Toxoplasma gondii TGGT1_289050 putative FIKK kinase

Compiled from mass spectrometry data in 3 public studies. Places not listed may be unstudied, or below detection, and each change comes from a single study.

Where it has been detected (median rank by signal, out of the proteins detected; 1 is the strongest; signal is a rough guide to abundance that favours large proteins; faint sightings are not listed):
tachyzoites | rank 2300 of 4800 (2 studies, 2200 to 2500)

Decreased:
Toxoplasma gondii tachyzoites (RH dKU80 background) complemented with TgPRO, grown in human fibroblasts and isolated; 1% oxygen vs 21% oxygen, in parasites with wild-type TgPRO: 1.5-fold (n=3)
Toxoplasma gondii tachyzoites (RH dKU80 background) complemented with TgPRO, grown in human fibroblasts and isolated; 1% oxygen vs 21% oxygen, in parasites with RNA-binding-deficient TgPRO mutant: 1.6-fold (n=3)